# Chlorocebus sabaeus S-formylglutathione hydrolase (ESD)

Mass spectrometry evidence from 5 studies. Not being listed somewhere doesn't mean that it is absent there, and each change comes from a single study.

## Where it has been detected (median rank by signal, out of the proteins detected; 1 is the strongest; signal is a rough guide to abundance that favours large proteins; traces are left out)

  COS-7 cells [rank 940 of 7900 (1 study)]
  Vero E6 cells (Chlorocebus sabaeus with Severe acute respiratory syndrome coronavirus 2) [rank 780 of 4300 (4 studies, 480 to 1200)]
  Vero E6 cells [rank 1200 of 5100 (2 studies, 520 to 2000)]